== Candida albicans MET14, Adenylyl-sulfate kinase ==

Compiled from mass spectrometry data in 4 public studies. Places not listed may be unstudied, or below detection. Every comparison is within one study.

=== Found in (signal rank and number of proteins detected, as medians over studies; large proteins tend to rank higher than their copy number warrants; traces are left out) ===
- cultured cells; no. 580 of 3600 (3 studies, 480 to 1400)
- bone marrow-derived macrophages (Mus musculus with Candida albicans); no. 5400 of 9300 (1 study)

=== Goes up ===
- 15 min copper stress vs before copper, wild type [Candida albicans cells]: 1.7× (n=3)
- 60 min copper stress vs before copper, wild type [Candida albicans cells]: 1.9× (n=2)

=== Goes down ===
- YNB-NAG vs YNB minimal medium [Candida albicans SC5314 cells]: 2.3× (n=4)
- Spider medium vs YNB minimal medium [Candida albicans SC5314 cells]: 3.2× (n=4)